== LAS1L – Ribosomal biogenesis protein LAS1L in Homo sapiens (entries 1 to 235 of 706) ==

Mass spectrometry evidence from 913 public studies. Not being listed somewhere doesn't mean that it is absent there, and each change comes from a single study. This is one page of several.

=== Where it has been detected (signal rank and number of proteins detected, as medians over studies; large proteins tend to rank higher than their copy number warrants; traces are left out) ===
stem cell-derived islets: no. 170 of 4700 (1 study)
KYSE-270 cells: no. 600 of 8300 (1 study)
Flp-In T-REx 293 cells: no. 780 of 8300 (1 study)
HBLAK cells: no. 460 of 2400 (1 study)
KBM-7 cells: no. 980 of 7500 (1 study)
D283 Med cells: no. 1100 of 9600 (1 study)
TIG-3 cells: no. 1000 of 6700 (1 study)
OCI-Ly1 cells: no. 1100 of 7900 (1 study)
iPSC-derived neural cells: no. 1200 of 8300 (1 study)
prostate tumor orthograft (Homo sapiens with Mus musculus): no. 710 of 3000 (1 study)
NCI-H929 cells: no. 1200 of 8500 (1 study)
RC-K8 cells: no. 1200 of 7800 (1 study)
cultured cancer cells: no. 1200 of 8300 (1 study)
JJN-3 cells: no. 1300 of 8400 (1 study)
SNU-C5 cells (Homo sapiens with Escherichia coli): no. 1400 of 9100 (1 study)
proximal tubular epithelial cells: no. 1200 of 6400 (1 study)
hESC-derived organoids: no. 1200 of 7200 (1 study)
A549-hACE2 cells (Homo sapiens with Severe acute respiratory syndrome coronavirus 2): no. 1200 of 6700 (1 study)
iPS cells: no. 880 of 3400 (5 studies, 850 to 1500)
A549-hACE2 cells: no. 1300 of 6700 (1 study)
MIA PaCa-2 cells: no. 1200 of 6100 (9 studies, middle half 1200 to 1500)
T-REx-293 cells: no. 1300 of 7100 (2 studies)
SNU-C5 cells: no. 1400 of 8000 (1 study)
OVCAR-3 cells: no. 1300 of 7300 (3 studies, 1200 to 2000)
DKFZ-BT66 cells: no. 1200 of 5700 (1 study)
Flp-In 293 cells: no. 1400 of 7700 (1 study)
NALM-6 cells: no. 1400 of 8100 (1 study)
EA.hy926 cells: no. 1400 of 7900 (2 studies, 790 to 2100)
induced hepatocytes: no. 1300 of 5900 (1 study)
A2780 cells: no. 1400 of 7300 (3 studies, 1400 to 2200)
vertebra bone marrow: no. 1200 of 5400 (1 study)
VL-17A cells: no. 1300 of 6100 (1 study)
T-ALL cells: no. 1400 of 7500 (1 study)
acute myeloid leukemia cells: no. 1100 of 4300 (1 study)
embryonic stem cells: no. 1400 of 7100 (6 studies, 780 to 2900)
SU.86.86 cells: no. 1500 of 7900 (1 study)
induced pluripotent stem cells: no. 1500 of 7300 (18 studies, middle half 1000 to 1700)
ERα-CALUX cells: no. 1200 of 4700 (1 study)
HAP1 cells: no. 1400 of 7000 (12 studies, middle half 1200 to 1800)
iPSC-derived cardiomyocyte differentiation culture: no. 1100 of 4400 (1 study)
SCaBER cells: no. 1300 of 5400 (1 study)
naive pluripotent stem cells: no. 1200 of 4300 (1 study)
N/TERT-1 keratinocytes: no. 1500 of 6900 (1 study)
bladder cancer cell lines: no. 1200 of 4900 (1 study)
Ewing sarcoma xenograft tumors (Homo sapiens with Mus musculus): no. 1300 of 5600 (1 study)
lymphoma cell lines: no. 1700 of 9100 (1 study)
LM2 cells: no. 1600 of 7400 (1 study)
HEL cells: no. 1300 of 5500 (1 study)
AML blasts: no. 1400 of 5800 (2 studies, 840 to 1900)
A549 cells (Homo sapiens with Simian adenovirus Y25 with Severe acute respiratory syndrome coronavirus 2): no. 1500 of 6400 (1 study)
iPSC-derived endothelial cells: no. 1500 of 6700 (1 study)
iPSC-derived cardiac cells: no. 1500 of 6800 (1 study)
NCI-H23 cells: no. 1400 of 5400 (2 studies, 960 to 1800)
embryoid bodies: no. 1600 of 7200 (1 study)
HEK293 Flp-In cells: no. 1700 of 8400 (1 study)
HUVEC-CS cells: no. 1400 of 5900 (1 study)
293T cells (Homo sapiens with Severe acute respiratory syndrome coronavirus 2): no. 1700 of 7600 (1 study)
HaCaT cells (Homo sapiens with Human alphaherpesvirus 1): no. 1400 of 5800 (1 study)
NCI-H660 cells: no. 1800 of 9500 (1 study)
BJ-5ta cells: no. 1500 of 6400 (1 study)
GP2d cells: no. 1500 of 6200 (1 study)
OV231 cells: no. 1600 of 7200 (1 study)
DKFZ-BT40 cells: no. 1400 of 5600 (1 study)
A549 cells (Homo sapiens with Influenza B virus): no. 1400 of 5300 (1 study)
BLM cells: no. 1700 of 7700 (1 study)
stem cell-derived cerebral organoids: no. 1400 of 5600 (1 study)
A375 cells: no. 1500 of 6000 (13 studies, middle half 1400 to 2400)
A375R cells: no. 1500 of 5600 (1 study)
CD4+ T cells: no. 1700 of 7700 (2 studies, 740 to 2700)
low-grade serous ovarian cancer cells: no. 1100 of 3400 (1 study)
cortical plate: no. 1000 of 2600 (1 study)
K562 cells: no. 1500 of 5900 (23 studies, middle half 1300 to 2200)
HepAD38 cells: no. 1300 of 4400 (1 study)
HEK293 cells: no. 1500 of 6100 (43 studies, middle half 1300 to 2000)
LUHMES cells: no. 1400 of 4700 (2 studies)
medulloblastoma tumor: no. 1800 of 8300 (1 study)
LNCaP cells: no. 1500 of 6000 (7 studies, 1200 to 2300)
RH36 cells: no. 1300 of 4300 (1 study)
lentoid bodies: no. 1900 of 8700 (1 study)
MCF7 and T47D cells: no. 1700 of 7400 (1 study)
pancreatic cancer cells: no. 1600 of 6300 (3 studies, 1100 to 3700)
MDA-MB-435 cells: no. 920 of 2000 (1 study)
bone marrow plasma cells: no. 1600 of 5900 (1 study)
NIH:OVCAR-3 cells: no. 1400 of 4900 (1 study)
RD cells: no. 1800 of 7700 (2 studies, 1500 to 2100)
LPS141 cells: no. 1700 of 6600 (1 study)
UM-UC-3 cells: no. 1300 of 4100 (2 studies, 1200 to 1500)
KM12 cells: no. 1500 of 5500 (2 studies, 1100 to 2000)
iPSC-derived neuronal cells: no. 1800 of 7600 (1 study)
A673 cells: no. 1600 of 5900 (2 studies, 1400 to 1800)
MEL202 R625G-DEG cells: no. 1900 of 7900 (1 study)
1321N1 cells: no. 2200 of 11000 (1 study)
A431 cells: no. 1900 of 8000 (2 studies, 1600 to 2100)
SIG-M5 cells: no. 1600 of 5800 (1 study)
Burkitt lymphoma tumor: no. 1500 of 4900 (1 study)
HL-60 cells: no. 1600 of 5700 (3 studies, 1000 to 2300)
JeKo-1 cells: no. 1600 of 5500 (1 study)
trophectoderm-like cells: no. 2000 of 8600 (1 study)
ventricular zone: no. 1100 of 2600 (1 study)
SK-MEL-2 cells: no. 1700 of 6600 (1 study)
SW620 cells: no. 1700 of 6700 (4 studies, 1500 to 2400)
PSN1 cells: no. 2000 of 8900 (1 study)
CHME3 cells: no. 1300 of 3800 (1 study)
NT2 cells: no. 1700 of 6100 (2 studies, 1500 to 1900)
peripheral blood AML blasts: no. 1600 of 5500 (1 study)
A549 cells (Homo sapiens with Human adenovirus C serotype 5): no. 1600 of 5600 (1 study)
H1299 cells: no. 1800 of 7300 (3 studies, 1300 to 4400)
SW1463 cells: no. 2000 of 8600 (1 study)
MO3.13 cells: no. 1200 of 3200 (1 study)
testis: no. 1600 of 5700 (1 study)
glioma stem cells: no. 1800 of 7000 (3 studies, 1300 to 4300)
lymphoblastoid cells: no. 1300 of 3600 (2 studies, 1200 to 1400)
H460 cells: no. 1500 of 4800 (2 studies)
limbal epithelial stem cells: no. 1400 of 4100 (1 study)
gastric cancer cell lines: no. 1900 of 7500 (1 study)
VM-Cub-1 cells: no. 1100 of 2400 (1 study)
HEK293T cells: no. 1600 of 5500 (42 studies, middle half 1200 to 1900)
pluripotent stem cells: no. 1600 of 5600 (1 study)
RS4;11 cells: no. 1700 of 5800 (1 study)
A549 cells (Homo sapiens with Influenza A virus): no. 1900 of 7100 (4 studies, 1600 to 2700)
1BR3-hTERT cells: no. 1900 of 7400 (1 study)
OVCAR-8 cells: no. 1800 of 6300 (2 studies, 1300 to 2200)
143B cells: no. 1500 of 4500 (1 study)
PEO1 cells: no. 1800 of 6300 (1 study)
ES-2 cells: no. 1600 of 4800 (1 study)
prostate cancer cells: no. 1900 of 7100 (3 studies, 1300 to 2500)
JHOC-5 cells: no. 1900 of 6900 (2 studies)
KG-1 cells: no. 1800 of 6000 (1 study)
hCMEC/D3 cells: no. 1700 of 5500 (2 studies, 1100 to 2200)
GSC456 glioblastoma stem cells: no. 1900 of 7000 (1 study)
iPSC-derived cardiomyocytes: no. 1800 of 6100 (6 studies, 1300 to 2600)
iPSC-derived astrocytes: no. 1900 of 6800 (4 studies, 1400 to 3500)
Patu-T cells: no. 1200 of 2800 (1 study)
medulloblastoma: no. 2000 of 7700 (2 studies, 1800 to 2200)
fibroblasts (Homo sapiens with Human betaherpesvirus 5): no. 1900 of 6900 (1 study)
peripheral blood leukemia cells: no. 1700 of 5600 (3 studies, 1700 to 1800)
neuroblastoma cells: no. 900 of 1600 (1 study)
SW480 and SW620 cells: no. 1400 of 3700 (1 study)
U937 cells: no. 1800 of 6100 (4 studies, 1700 to 2500)
H9 embryonic stem cells: no. 1600 of 4600 (1 study)
CHLA-266 cells: no. 1200 of 2700 (1 study)
SW480 cells: no. 1900 of 6900 (7 studies, 1300 to 3200)
MDA-MB-231-LM2 cells: no. 1700 of 5600 (1 study)
LM3 cells: no. 1700 of 5300 (1 study)
OE33 cells: no. 1700 of 5500 (1 study)
NB1 cells: no. 2100 of 8300 (2 studies, 2000 to 2200)
RKO cells: no. 1800 of 5900 (7 studies, 820 to 1900)
293T cells: no. 1700 of 5400 (2 studies, 1700 to 1800)
induced neurons: no. 2100 of 7600 (3 studies, 1900 to 2100)
TEX cells: no. 1900 of 6800 (1 study)
tumor pericytes: no. 1800 of 5600 (1 study)
SH-SY5Y cells: no. 2100 of 7500 (13 studies, middle half 1800 to 2400)
A549 cells: no. 1900 of 6400 (25 studies, middle half 1700 to 2100)
SK-MEL-147 cells: no. 2100 of 8000 (1 study)
HMC3 cells: no. 2100 of 8100 (2 studies, 1700 to 2500)
HaCaT cells: no. 2000 of 7100 (4 studies, 1400 to 2600)
U-87 MG cells: no. 2000 of 7400 (3 studies, 1400 to 2300)
NT2-D1 cells: no. 1700 of 4800 (1 study)
OVSAHO cells: no. 1700 of 5000 (1 study)
MOLT-4 cells: no. 1800 of 5600 (2 studies, 1300 to 2300)
iPSC-derived midbrain progenitor cells: no. 2000 of 6700 (1 study)
U2OS cells: no. 1700 of 5000 (19 studies, middle half 1300 to 2200)
liver sinusoidal endothelial cells: no. 2000 of 6800 (1 study)
neural progenitor cells: no. 2100 of 7300 (3 studies, 2000 to 2100)
2102Ep cells: no. 1400 of 3200 (1 study)
mesenchymal stem cells: no. 2000 of 6900 (2 studies, 720 to 3300)
DAOY cells: no. 1900 of 5900 (2 studies, 1800 to 1900)
A-498 cells: no. 2100 of 7400 (1 study)
PC-3 and PC-3M cells: no. 1300 of 2600 (1 study)
SaOS-2 cells: no. 2100 of 7000 (1 study)
iPSC-derived macrophages: no. 2400 of 9100 (1 study)
SK-BR-3 cells: no. 1800 of 5600 (3 studies, 1400 to 2200)
Huh1 cells: no. 1900 of 5900 (2 studies, 1700 to 2100)
RCC4 cells: no. 2000 of 6300 (1 study)
ACH-3P cells: no. 1300 of 2600 (1 study)
Huh7 cells: no. 2100 of 7400 (9 studies, middle half 2000 to 2800)
MelJuSo cells: no. 1800 of 5000 (2 studies, 1500 to 2100)
valve interstitial cells: no. 2200 of 7600 (1 study)
KURAMOCHI cells: no. 1800 of 5100 (1 study)
KM12SM cells: no. 2100 of 6700 (1 study)
fibroblasts (Homo sapiens with human cytomegalovirus): no. 2000 of 6600 (1 study)
C-28/I2 cells: no. 1600 of 3800 (1 study)
iPSC-derived neurons: no. 2100 of 6800 (6 studies, 880 to 3400)
MCF-7 cells: no. 2000 of 6100 (22 studies, middle half 1700 to 2300)
T24 cells: no. 1700 of 4400 (4 studies, 1200 to 2100)
PLB-985 cells: no. 2000 of 5900 (1 study)
AML cells: no. 1900 of 5800 (4 studies, 1500 to 2400)
SF188 cells: no. 1300 of 2800 (1 study)
PC-3 cells: no. 2000 of 6400 (9 studies, middle half 1900 to 2200)
SK-N-BE(2) cells (Homo sapiens with Human alphaherpesvirus 3): no. 1900 of 5600 (1 study)
THP-1 macrophages (Homo sapiens with Vaccinia virus): no. 2200 of 7200 (1 study)
K029A cells: no. 2100 of 6600 (1 study)
ARPE-19 cells: no. 2100 of 6600 (2 studies, 1700 to 2500)
IGROV1 cells: no. 1800 of 5200 (1 study)
BT-20 cells: no. 2000 of 6000 (2 studies, 1400 to 2600)
CHP-212 cells: no. 1100 of 1900 (1 study)
DU145 cells: no. 2000 of 6200 (2 studies, 1900 to 2200)
HEL92.1.7 cells: no. 2000 of 5800 (1 study)
Expi293F cells: no. 1500 of 3400 (1 study)
myospheres: no. 1300 of 2500 (1 study)
KM12C cells: no. 2100 of 6800 (1 study)
SEM cells: no. 2300 of 8100 (1 study)
MM.1S cells: no. 2000 of 5600 (8 studies, middle half 1700 to 2500)
pelvis bone marrow: no. 1900 of 5500 (1 study)
mobilized peripheral blood CD34+ cells: no. 2400 of 8300 (1 study)
A549-ACE2 cells: no. 2000 of 5700 (3 studies, 1900 to 2100)
KM12L4a cells: no. 2000 of 5600 (1 study)
Panc-1 cells: no. 2100 of 6600 (5 studies, 1400 to 3200)
SD-1 cells: no. 2000 of 5700 (1 study)
UT-7 cells: no. 2000 of 5900 (1 study)
A549-ACE2 cells (Homo sapiens with Severe acute respiratory syndrome-related coronavirus): no. 2000 of 5700 (1 study)
MCF10A cells: no. 2000 of 5600 (9 studies, middle half 1700 to 2000)
OCI-AML5 cells: no. 2000 of 5900 (1 study)
1411H cells: no. 1200 of 2100 (1 study)
astrocytes: no. 1700 of 4000 (3 studies, 1500 to 2200)
NCI-H1568 cells: no. 2200 of 7200 (1 study)
NCI-H1975 cells: no. 2000 of 5500 (2 studies, 1900 to 2000)
SCC13 cells: no. 1800 of 4400 (1 study)
foreskin fibroblasts: no. 2300 of 7200 (1 study)
LS180 cells: no. 2800 of 11000 (1 study)
OMM2.3 cells: no. 1500 of 3300 (1 study)
skin tumor: no. 2100 of 6500 (1 study)
PNT1A cells: no. 1900 of 5300 (1 study)
pancreas: no. 2000 of 5400 (2 studies, 1100 to 2800)
ChiPS4 cells: no. 1700 of 3900 (1 study)
HFFF-TERT fibroblasts (Homo sapiens with Human betaherpesvirus 5): no. 2200 of 7000 (2 studies, 2100 to 2400)
cultured breast cell line: no. 2200 of 6900 (1 study)
OECM-1 cells: no. 2200 of 6700 (1 study)
MEG-01 cells: no. 2300 of 7300 (2 studies, 2100 to 2500)
pancreatic stellate cells: no. 1800 of 4200 (1 study)
Merkel cell carcinoma xenograft tumor (Homo sapiens with Mus musculus): no. 2800 of 11000 (1 study)
SKM-1 cells: no. 2100 of 6000 (1 study)
peripheral blood leukocytes: no. 1700 of 4100 (1 study)
PL-21 cells: no. 2100 of 5700 (1 study)
A549-ACE2 cells (Homo sapiens with Severe acute respiratory syndrome coronavirus 2): no. 2100 of 5700 (3 studies, 1900 to 2100)